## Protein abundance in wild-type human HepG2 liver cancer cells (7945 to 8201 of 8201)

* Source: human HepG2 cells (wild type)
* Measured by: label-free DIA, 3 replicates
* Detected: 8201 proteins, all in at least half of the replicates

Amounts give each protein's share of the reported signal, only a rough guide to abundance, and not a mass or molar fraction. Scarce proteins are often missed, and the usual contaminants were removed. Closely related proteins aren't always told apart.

| gene | accession | name | abundance (ppm) | detected in |
| --- | --- | --- | --- | --- |
| ZNF264 | O43296 | Zinc finger protein 264 | 0.44 | 2/3 |
| RELB | Q01201 | Transcription factor RelB | 0.44 | 3/3 |
| PARP9 | Q8IXQ6 | Protein mono-ADP-ribosyltransferase PARP9 | 0.44 | 3/3 |
| CINP | Q9BW66 | Cyclin-dependent kinase 2-interacting protein | 0.44 | 3/3 |
| MNT | Q99583 | Max-binding protein MNT | 0.43 | 3/3 |
| PIAS3 | Q9Y6X2 | E3 SUMO-protein ligase PIAS3 | 0.43 | 3/3 |
| FZD6 | O60353 | Frizzled-6 | 0.43 | 3/3 |
| CSNK1E | P49674 | Casein kinase I isoform epsilon | 0.43 | 3/3 |
| ZNF526 | Q8TF50 | Zinc finger protein 526 | 0.43 | 2/3 |
| ATP2B2 | Q01814 | Plasma membrane calcium-transporting ATPase 2 | 0.43 | 2/3 |
| SNAPC2 | Q13487 | snRNA-activating protein complex subunit 2 | 0.43 | 3/3 |
| MEX3A | A1L020 | RNA-binding protein MEX3A | 0.43 | 3/3 |
| ZNF292 | O60281 | Zinc finger protein 292 | 0.43 | 3/3 |
| DYNC2LI1 | Q8TCX1 | Cytoplasmic dynein 2 light intermediate chain 1 | 0.43 | 2/3 |
| AEN | Q8WTP8 | Apoptosis-enhancing nuclease | 0.42 | 2/3 |
| L3MBTL3 | Q96JM7 | Lethal(3)malignant brain tumor-like protein 3 | 0.42 | 2/3 |
| DEPDC5 | O75140 | GATOR1 complex protein DEPDC5 | 0.42 | 2/3 |
| CBX6 | O95503 | Chromobox protein homolog 6 | 0.42 | 3/3 |
| TNS4 | Q8IZW8 | Tensin-4 | 0.42 | 3/3 |
| ANKS4B | Q8N8V4 | Ankyrin repeat and SAM domain-containing protein 4B | 0.42 | 3/3 |
| ZBTB1 | Q9Y2K1 | Zinc finger and BTB domain-containing protein 1 | 0.42 | 3/3 |
| EXOC3L4 | Q17RC7 | Exocyst complex component 3-like protein 4 | 0.42 | 3/3 |
| NCS1 | P62166 | Neuronal calcium sensor 1 | 0.41 | 3/3 |
| ANGEL1 | Q9UNK9 | Protein angel homolog 1 | 0.41 | 3/3 |
| HIPK2 | H7BXX9 | non-specific serine/threonine protein kinase | 0.41 | 3/3 |
| CYP8B1 | Q9UNU6 | 7-alpha-hydroxycholest-4-en-3-one 12-alpha-hydroxylase | 0.41 | 3/3 |
| ZFP1 | Q6P2D0 | Zinc finger protein 1 homolog | 0.41 | 3/3 |
| CCDC106 | Q9BWC9 | Coiled-coil domain-containing protein 106 | 0.41 | 3/3 |
| CIBAR1 | A1XBS5 | CBY1-interacting BAR domain-containing protein 1 | 0.41 | 3/3 |
| MFSD8 | Q8NHS3 | Major facilitator superfamily domain-containing protein 8 | 0.41 | 3/3 |
| GLIPR1 | P48060 | Glioma pathogenesis-related protein 1 | 0.4 | 3/3 |
| SZT2 | Q5T011 | KICSTOR complex protein SZT2 | 0.4 | 3/3 |
| SP2 | Q02086 | Transcription factor Sp2 | 0.4 | 3/3 |
| SPOPL | Q6IQ16 | Speckle-type POZ protein-like | 0.4 | 2/3 |
| TAFAZZIN | Q16635 | Tafazzin | 0.39 | 3/3 |
| CEP120 | D6REX9 | Centrosomal protein of 120 kDa | 0.39 | 3/3 |
| IFT46 | Q9NQC8 | Intraflagellar transport protein 46 homolog | 0.39 | 2/3 |
| ZNF587 | Q96SQ5 | Zinc finger protein 587 | 0.38 | 2/3 |
| ATF7IP | Q6VMQ6 | Activating transcription factor 7-interacting protein 1 | 0.38 | 3/3 |
| ZNF703 | Q9H7S9 | Zinc finger protein 703 | 0.38 | 2/3 |
| CGREF1 | Q99674 | Cell growth regulator with EF hand domain protein 1 | 0.38 | 2/3 |
| DHX58 | Q96C10 | ATP-dependent RNA helicase DHX58 | 0.38 | 2/3 |
| SPIN2A/SPIN2B | Q99865 | Spindlin-2A | 0.38 | 2/3 |
| STIL | Q15468 | SCL-interrupting locus protein | 0.38 | 3/3 |
| MKRN1 | Q9UHC7 | E3 ubiquitin-protein ligase makorin-1 | 0.37 | 3/3 |
| KCTD7 | Q96MP8 | BTB/POZ domain-containing protein KCTD7 | 0.37 | 2/3 |
| ZNF639 | Q9UID6 | Zinc finger protein 639 | 0.36 | 3/3 |
| IFT70A | Q86WT1 | Intraflagellar transport protein 70A | 0.36 | 3/3 |
| OTUB2 | Q96DC9 | Ubiquitin thioesterase OTUB2 | 0.36 | 2/3 |
| GFOD1 | Q9NXC2 | Glucose-fructose oxidoreductase domain-containing protein 1 | 0.36 | 2/3 |
| PGGHG | Q32M88 | Protein-glucosylgalactosylhydroxylysine glucosidase | 0.36 | 2/3 |
| GLIPR2 | Q9H4G4 | Golgi-associated plant pathogenesis-related protein 1 | 0.36 | 3/3 |
| CERK | Q8TCT0 | Ceramide kinase | 0.36 | 3/3 |
| MAFK | O60675 | Transcription factor MafK | 0.36 | 2/3 |
| CNST | Q6PJW8 | Consortin | 0.35 | 3/3 |
| ZBTB38 | Q8NAP3 | Zinc finger and BTB domain-containing protein 38 | 0.35 | 3/3 |
| ST3GAL4 | Q11206 | CMP-N-acetylneuraminate-beta-galactosamide-alpha-2,3-sialyltransferase 4 | 0.35 | 2/3 |
| PSRC1 | Q6PGN9 | Proline/serine-rich coiled-coil protein 1 | 0.35 | 3/3 |
| PODXL2 | Q9NZ53 | Podocalyxin-like protein 2 | 0.35 | 3/3 |
| INO80D | Q53TQ3 | INO80 complex subunit D | 0.35 | 3/3 |
| RNF187 | Q5TA31 | E3 ubiquitin-protein ligase RNF187 | 0.35 | 3/3 |
| ARMCX5 | Q6P1M9 | Armadillo repeat-containing X-linked protein 5 | 0.34 | 3/3 |
| ZNF696 | Q9H7X3 | Zinc finger protein 696 | 0.34 | 2/3 |
| MLLT10 | P55197 | Protein AF-10 | 0.34 | 3/3 |
| SLC39A5 | Q6ZMH5 | Zinc transporter ZIP5 | 0.34 | 2/3 |
| ESAM | Q96AP7 | Endothelial cell-selective adhesion molecule | 0.34 | 2/3 |
| POMT2 | A0A804HIT3 | Dolichyl-phosphate-mannose--protein mannosyltransferase | 0.34 | 2/3 |
| NEIL3 | Q8TAT5 | Endonuclease 8-like 3 | 0.34 | 2/3 |
| GPR108 | Q9NPR9 | Protein GPR108 | 0.33 | 3/3 |
| KIAA1586 | Q9HCI6 | E3 SUMO-protein ligase KIAA1586 | 0.33 | 3/3 |
| CEP152 | O94986 | Centrosomal protein of 152 kDa | 0.33 | 3/3 |
| ZNF594 | Q96JF6 | Zinc finger protein 594 | 0.33 | 2/3 |
| CNNM1 | Q9NRU3 | Metal transporter CNNM1 | 0.33 | 3/3 |
| OSGIN1 | Q9UJX0 | Oxidative stress-induced growth inhibitor 1 | 0.33 | 2/3 |
| AMER1 | Q5JTC6 | APC membrane recruitment protein 1 | 0.33 | 2/3 |
| BORA | Q6PGQ7 | Protein aurora borealis | 0.33 | 3/3 |
| ZNF443 | Q9Y2A4 | Zinc finger protein 443 | 0.33 | 3/3 |
| JADE2 | Q9NQC1 | E3 ubiquitin-protein ligase Jade-2 | 0.33 | 3/3 |
| F3 | P13726 | Tissue factor | 0.33 | 3/3 |
| RGL1 | Q9NZL6 | Ral guanine nucleotide dissociation stimulator-like 1 | 0.33 | 2/3 |
| MBL2 | P11226 | Mannose-binding protein C | 0.33 | 3/3 |
| COL6A1 | P12109 | Collagen alpha-1(VI) chain | 0.32 | 3/3 |
| TNS1 | Q9HBL0 | Tensin-1 | 0.32 | 3/3 |
| DGKZ | Q13574 | Diacylglycerol kinase zeta | 0.32 | 3/3 |
| TADA2A | O75478 | Transcriptional adapter 2-alpha | 0.32 | 3/3 |
| ENTR1 | Q96C92 | Endosome-associated-trafficking regulator 1 | 0.32 | 3/3 |
| HLA-E | P13747 | HLA class I histocompatibility antigen, alpha chain E | 0.32 | 2/3 |
| FBXO25 | Q8TCJ0 | F-box only protein 25 | 0.31 | 2/3 |
| ANGPTL3 | Q9Y5C1 | Angiopoietin-related protein 3 | 0.31 | 3/3 |
| SCAND1 | P57086 | SCAN domain-containing protein 1 | 0.31 | 3/3 |
| WDR90 | Q96KV7 | WD repeat-containing protein 90 | 0.31 | 2/3 |
| USP20 | Q9Y2K6 | Ubiquitin carboxyl-terminal hydrolase 20 | 0.31 | 3/3 |
| FGGY | Q96C11 | FGGY carbohydrate kinase domain-containing protein | 0.31 | 2/3 |
| PPP1R13B | Q96KQ4 | Apoptosis-stimulating of p53 protein 1 | 0.31 | 3/3 |
| WDR19 | Q8NEZ3 | WD repeat-containing protein 19 | 0.3 | 3/3 |
| ZNF563 | Q8TA94 | Zinc finger protein 563 | 0.3 | 2/3 |
| SPATA2 | Q9UM82 | Spermatogenesis-associated protein 2 | 0.3 | 3/3 |
| ZMAT3 | Q9HA38 | Zinc finger matrin-type protein 3 | 0.29 | 3/3 |
| GPBP1L1 | Q9HC44 | Vasculin-like protein 1 | 0.29 | 3/3 |
| FBXW5 | Q969U6 | F-box/WD repeat-containing protein 5 | 0.29 | 3/3 |
| F2RL1 | P55085 | Proteinase-activated receptor 2 | 0.29 | 2/3 |
| ZNF337 | Q9Y3M9 | Zinc finger protein 337 | 0.29 | 2/3 |
| CEP63 | Q96MT8 | Centrosomal protein of 63 kDa | 0.29 | 2/3 |
| NDUFAF8 | A1L188 | NADH dehydrogenase [ubiquinone] 1 alpha subcomplex assembly factor 8 | 0.29 | 3/3 |
| BCL6 | P41182 | B-cell lymphoma 6 protein | 0.29 | 3/3 |
| VCPKMT | Q9H867 | Protein N-lysine methyltransferase METTL21D | 0.28 | 3/3 |
| SPATA2L | Q8IUW3 | Spermatogenesis-associated protein 2-like protein | 0.28 | 2/3 |
| PIGX | Q8TBF5 | GPI alpha-1,4-mannosyltransferase I, stabilizing subunit | 0.28 | 2/3 |
| DBF4 | Q9UBU7 | Protein DBF4 homolog A | 0.28 | 3/3 |
| HTRA1 | Q92743 | Serine protease HTRA1 | 0.28 | 2/3 |
| ZBTB14 | O43829 | Zinc finger and BTB domain-containing protein 14 | 0.28 | 3/3 |
| SOCS6 | O14544 | Suppressor of cytokine signaling 6 | 0.28 | 3/3 |
| CTSV | O60911 | Cathepsin L2 | 0.27 | 2/3 |
| RMI1 | Q9H9A7 | RecQ-mediated genome instability protein 1 | 0.27 | 3/3 |
| ZNF276 | Q8N554 | Zinc finger protein 276 | 0.26 | 2/3 |
| PHLPP2 | Q6ZVD8 | PH domain leucine-rich repeat-containing protein phosphatase 2 | 0.26 | 3/3 |
| PSEN2 | P49810 | Presenilin-2 | 0.26 | 3/3 |
| CLOCK | O15516 | Circadian locomoter output cycles protein kaput | 0.26 | 2/3 |
| BDP1 | A6H8Y1 | Transcription factor TFIIIB component B'' homolog | 0.26 | 3/3 |
| BTBD3 | Q9Y2F9 | BTB/POZ domain-containing protein 3 | 0.26 | 2/3 |
| IL32 | C6GKH1 | Interleukin 32 | 0.26 | 3/3 |
| ATG4A | Q8WYN0 | Cysteine protease ATG4A | 0.26 | 3/3 |
| DTX3 | Q8N9I9 | Probable E3 ubiquitin-protein ligase DTX3 | 0.26 | 2/3 |
| ALDH8A1 | Q9H2A2 | 2-aminomuconic semialdehyde dehydrogenase | 0.25 | 2/3 |
| SLF2 | Q8IX21 | SMC5-SMC6 complex localization factor protein 2 | 0.25 | 3/3 |
| CSF1 | P09603 | Macrophage colony-stimulating factor 1 | 0.25 | 2/3 |
| ZNF555 | Q8NEP9 | Zinc finger protein 555 | 0.25 | 3/3 |
| TMEM231 | Q9H6L2 | Transmembrane protein 231 | 0.25 | 3/3 |
| SSH1 | Q8WYL5 | Protein phosphatase Slingshot homolog 1 | 0.25 | 3/3 |
| SLC25A38 | Q96DW6 | Mitochondrial glycine transporter | 0.24 | 2/3 |
| SLC15A4 | Q8N697 | Solute carrier family 15 member 4 | 0.24 | 2/3 |
| SULT1C4 | O75897 | Sulfotransferase 1C4 | 0.24 | 2/3 |
| NR1I2 | O75469 | Nuclear receptor subfamily 1 group I member 2 | 0.24 | 2/3 |
| TPCN1 | Q9ULQ1 | Two pore channel protein 1 | 0.24 | 3/3 |
| TRPM4 | Q8TD43 | Transient receptor potential cation channel subfamily M member 4 | 0.24 | 2/3 |
| ARHGEF17 | Q96PE2 | Rho guanine nucleotide exchange factor 17 | 0.24 | 3/3 |
| GALNT6 | Q8NCL4 | Polypeptide N-acetylgalactosaminyltransferase 6 | 0.24 | 2/3 |
| SYNE4 | Q8N205 | Nesprin-4 | 0.23 | 2/3 |
| SH3RF1 | Q7Z6J0 | E3 ubiquitin-protein ligase SH3RF1 | 0.23 | 3/3 |
| MSANTD4 | Q8NCY6 | Myb/SANT-like DNA-binding domain-containing protein 4 | 0.23 | 2/3 |
| KLHL20 | Q9Y2M5 | Kelch-like protein 20 | 0.22 | 3/3 |
| FZD4 | Q9ULV1 | Frizzled-4 | 0.22 | 3/3 |
| ATXN7L3 | Q14CW9 | Ataxin-7-like protein 3 | 0.22 | 3/3 |
| ZBTB7A | O95365 | Zinc finger and BTB domain-containing protein 7A | 0.22 | 3/3 |
| WDR35 | Q9P2L0 | WD repeat-containing protein 35 | 0.22 | 3/3 |
| PEX10 | O60683 | Peroxisome biogenesis factor 10 | 0.22 | 2/3 |
| MCM9 | Q9NXL9 | DNA helicase MCM9 | 0.22 | 3/3 |
| B4GALNT4 | Q76KP1 | N-acetyl-beta-glucosaminyl-glycoprotein 4-beta-N-acetylgalactosaminyltransferase 1 | 0.22 | 2/3 |
| KCTD18 | Q6PI47 | BTB/POZ domain-containing protein KCTD18 | 0.21 | 3/3 |
| DTWD1 | Q8N5C7 | tRNA-uridine aminocarboxypropyltransferase 1 | 0.21 | 3/3 |
| ZSCAN2 | Q7Z7L9 | Zinc finger and SCAN domain-containing protein 2 | 0.21 | 2/3 |
| RPGR | Q92834 | X-linked retinitis pigmentosa GTPase regulator | 0.21 | 3/3 |
| BASP1 | P80723 | Brain acid soluble protein 1 | 0.21 | 3/3 |
| USP27X | A6NNY8 | Ubiquitin carboxyl-terminal hydrolase 27 | 0.2 | 2/3 |
| GTF3A | Q92664 | Transcription factor IIIA | 0.2 | 2/3 |
| ZSCAN31 | Q96LW9 | Zinc finger and SCAN domain-containing protein 31 | 0.2 | 2/3 |
| MED31 | Q9Y3C7 | Mediator of RNA polymerase II transcription subunit 31 | 0.2 | 3/3 |
| PARD3B | Q8TEW8 | Partitioning defective 3 homolog B | 0.2 | 2/3 |
| PLEKHB2 | A0A0A0MSE9 | Pleckstrin homology domain containing B2 | 0.19 | 2/3 |
| HNF1B | P35680 | Hepatocyte nuclear factor 1-beta | 0.19 | 2/3 |
| TCEA2 | Q15560 | Transcription elongation factor A protein 2 | 0.19 | 3/3 |
| S100PBP | Q96BU1 | S100P-binding protein | 0.19 | 3/3 |
| ZNF652 | Q9Y2D9 | Zinc finger protein 652 | 0.19 | 3/3 |
| WDTC1 | Q8N5D0 | WD and tetratricopeptide repeats protein 1 | 0.19 | 3/3 |
| CELSR2 | Q9HCU4 | Cadherin EGF LAG seven-pass G-type receptor 2 | 0.19 | 3/3 |
| SPRING1 | Q9H741 | SREBP regulating gene protein | 0.18 | 2/3 |
| PLAGL2 | Q9UPG8 | Zinc finger protein PLAGL2 | 0.18 | 2/3 |
| GKAP1 | Q5VSY0 | G kinase-anchoring protein 1 | 0.18 | 3/3 |
| TBC1D1 | Q86TI0 | TBC1 domain family member 1 | 0.17 | 2/3 |
| TMEM53 | Q6P2H8 | Transmembrane protein 53 | 0.17 | 3/3 |
| KLHL21 | Q9UJP4 | Kelch-like protein 21 | 0.17 | 2/3 |
| KLHDC10 | Q6PID8 | Kelch domain-containing protein 10 | 0.17 | 2/3 |
| RHOU | Q7L0Q8 | Rho-related GTP-binding protein RhoU | 0.17 | 2/3 |
| ZNF7 | P17097 | Zinc finger protein 7 | 0.17 | 2/3 |
| DGCR6L | Q9BY27 | Protein DGCR6L | 0.16 | 3/3 |
| ESCO1 | Q5FWF5 | N-acetyltransferase ESCO1 | 0.16 | 3/3 |
| BBS1 | Q8NFJ9 | BBSome complex member BBS1 | 0.16 | 2/3 |
| BCL9 | O00512 | B-cell CLL/lymphoma 9 protein | 0.16 | 2/3 |
| DNAH9 | Q9NYC9 | Dynein axonemal heavy chain 9 | 0.16 | 2/3 |
| LMO4 | P61968 | LIM domain transcription factor LMO4 | 0.16 | 3/3 |
| BMP4 | P12644 | Bone morphogenetic protein 4 | 0.16 | 3/3 |
| MLXIP | Q9HAP2 | MLX-interacting protein | 0.16 | 3/3 |
| ANO8 | Q9HCE9 | Anoctamin-8 | 0.15 | 2/3 |
| NPTXR | O95502 | Neuronal pentraxin receptor | 0.15 | 2/3 |
| TRNP1 | Q6NT89 | TMF-regulated nuclear protein 1 | 0.15 | 3/3 |
| SRCIN1 | Q9C0H9 | SRC kinase signaling inhibitor 1 | 0.15 | 3/3 |
| MIDN | Q504T8 | Midnolin | 0.15 | 3/3 |
| SATB2 | Q9UPW6 | DNA-binding protein SATB2 | 0.14 | 3/3 |
| NEK4 | P51957 | Serine/threonine-protein kinase Nek4 | 0.14 | 3/3 |
| CDKN1B | P46527 | Cyclin-dependent kinase inhibitor 1B | 0.14 | 3/3 |
| C2CD3 | Q4AC94 | C2 domain-containing protein 3 | 0.14 | 2/3 |
| JMY | Q8N9B5 | Junction-mediating and -regulatory protein | 0.13 | 3/3 |
| RNF6 | Q9Y252 | E3 ubiquitin-protein ligase RNF6 | 0.13 | 2/3 |
| GDF7 | Q7Z4P5 | Growth/differentiation factor 7 | 0.13 | 3/3 |
| MICALL2 | Q8IY33 | MICAL-like protein 2 | 0.13 | 2/3 |
| ZNF124 | Q15973 | Zinc finger protein 124 | 0.13 | 2/3 |
| AFAP1 | Q8N556 | Actin filament-associated protein 1 | 0.13 | 2/3 |
| ACAP3 | Q96P50 | Arf-GAP with coiled-coil, ANK repeat and PH domain-containing protein 3 | 0.13 | 3/3 |
| GAS2L3 | Q86XJ1 | GAS2-like protein 3 | 0.13 | 3/3 |
| SCMH1 | Q96GD3 | Polycomb protein SCMH1 | 0.13 | 3/3 |
| FAM193B | Q96PV7 | Protein FAM193B | 0.13 | 2/3 |
| IL1R1 | P14778 | Interleukin-1 receptor type 1 | 0.13 | 2/3 |
| DNAAF9 | Q5TEA3 | Dynein axonemal assembly factor 9 | 0.13 | 3/3 |
| SLC25A36 | Q96CQ1 | Solute carrier family 25 member 36 | 0.13 | 3/3 |
| ZNF823 | P16415 | Zinc finger protein 823 | 0.12 | 3/3 |
| AMOT | Q4VCS5 | Angiomotin | 0.12 | 3/3 |
| CCDC61 | Q9Y6R9 | Centrosomal protein CCDC61 | 0.12 | 3/3 |
| ZNF507 | Q8TCN5 | Zinc finger protein 507 | 0.12 | 3/3 |
| PFKM | P08237 | ATP-dependent 6-phosphofructokinase, muscle type | 0.12 | 2/3 |
| USP12 | O75317 | Ubiquitin carboxyl-terminal hydrolase 12 | 0.11 | 3/3 |
| ZEB1 | P37275 | Zinc finger E-box-binding homeobox 1 | 0.11 | 2/3 |
| TRIM3 | O75382 | Tripartite motif-containing protein 3 | 0.11 | 3/3 |
| MAB21L4 | Q08AI8 | Protein mab-21-like 4 | 0.11 | 3/3 |
| ZNRF3 | Q9ULT6 | E3 ubiquitin-protein ligase ZNRF3 | 0.1 | 3/3 |
| SARG | Q9BW04 | Specifically androgen-regulated gene protein | 0.1 | 3/3 |
| NIBAN1 | Q9BZQ8 | Protein Niban 1 | 0.1 | 3/3 |
| ZSWIM9 | Q86XI8 | Uncharacterized protein ZSWIM9 | 0.1 | 2/3 |
| ZNF16 | P17020 | Zinc finger protein 16 | 0.1 | 2/3 |
| CYP2J2 | P51589 | Cytochrome P450 2J2 | 0.095 | 3/3 |
| CACNA1D | Q01668 | Voltage-dependent L-type calcium channel subunit alpha-1D | 0.094 | 2/3 |
| ZKSCAN4 | Q969J2 | Zinc finger protein with KRAB and SCAN domains 4 | 0.092 | 3/3 |
| PDE4A | P27815 | 3',5'-cyclic-AMP phosphodiesterase 4A | 0.091 | 3/3 |
| MT1F | P04733 | Metallothionein-1F | 0.09 | 3/3 |
| ZNF888 | P0CJ79 | Zinc finger protein 888 | 0.089 | 2/3 |
| RAD51D | O75771 | DNA repair protein RAD51 homolog 4 | 0.087 | 3/3 |
| SYDE1 | Q6ZW31 | Rho GTPase-activating protein SYDE1 | 0.086 | 3/3 |
| C9orf85 | Q96MD7 | Uncharacterized protein C9orf85 | 0.085 | 2/3 |
| POGK | Q9P215 | Pogo transposable element with KRAB domain | 0.083 | 2/3 |
| PHF21A | Q96BD5 | PHD finger protein 21A | 0.083 | 2/3 |
| SREBF1 | P36956 | Sterol regulatory element-binding protein 1 | 0.082 | 2/3 |
| CCDC77 | Q9BR77 | Coiled-coil domain-containing protein 77 | 0.081 | 3/3 |
| SLC16A6 | O15403 | Monocarboxylate transporter 7 | 0.081 | 2/3 |
| ITFG2 | Q969R8 | KICSTOR complex protein ITFG2 | 0.079 | 3/3 |
| TNFRSF1A | P19438 | Tumor necrosis factor receptor superfamily member 1A | 0.074 | 3/3 |
| DEPDC1 | Q5TB30 | DEP domain-containing protein 1A | 0.073 | 2/3 |
| TMEM141 | Q96I45 | Transmembrane protein 141 | 0.071 | 2/3 |
| SEMA6A | Q9H2E6 | Semaphorin-6A | 0.069 | 3/3 |
| FAN1 | Q9Y2M0 | Fanconi-associated nuclease 1 | 0.068 | 3/3 |
| ECM1 | Q16610 | Extracellular matrix protein 1 | 0.062 | 2/3 |
| MEGF8 | Q7Z7M0 | Multiple epidermal growth factor-like domains protein 8 | 0.06 | 3/3 |
| COL1A1 | P02452 | Collagen alpha-1(I) chain | 0.058 | 2/3 |
| ZNF407 | Q9C0G0 | Zinc finger protein 407 | 0.056 | 2/3 |
| TBC1D16 | Q8TBP0 | TBC1 domain family member 16 | 0.048 | 2/3 |
| GPRIN1 | Q7Z2K8 | G protein-regulated inducer of neurite outgrowth 1 | 0.046 | 2/3 |
| ZNF184 | Q99676 | Zinc finger protein 184 | 0.046 | 2/3 |
| PIP4P2 | Q8N4L2 | Type 2 phosphatidylinositol 4,5-bisphosphate 4-phosphatase | 0.043 | 2/3 |
| JAM3 | Q9BX67 | Junctional adhesion molecule C | 0.043 | 2/3 |
| LOX | P28300 | Protein-lysine 6-oxidase | 0.042 | 2/3 |
| BICRAL | Q6AI39 | BRD4-interacting chromatin-remodeling complex-associated protein-like | 0.042 | 2/3 |
| CCHCR1 | Q8TD31 | Coiled-coil alpha-helical rod protein 1 | 0.034 | 3/3 |
| ZFP37 | Q9Y6Q3 | Zinc finger protein 37 homolog | 0.032 | 2/3 |
| ABCB4 | P21439 | Phosphatidylcholine translocator ABCB4 | 0.029 | 2/3 |
| HIVEP1 | P15822 | Zinc finger protein 40 | 0.029 | 3/3 |
| ADAMTS4 | O75173 | A disintegrin and metalloproteinase with thrombospondin motifs 4 | 0.027 | 2/3 |
| REST | Q13127 | RE1-silencing transcription factor | 0.027 | 2/3 |
| ATF6B | Q99941 | Cyclic AMP-dependent transcription factor ATF-6 beta | 0.021 | 2/3 |
| KATNBL1 | Q9H079 | KATNB1-like protein 1 | 0.019 | 2/3 |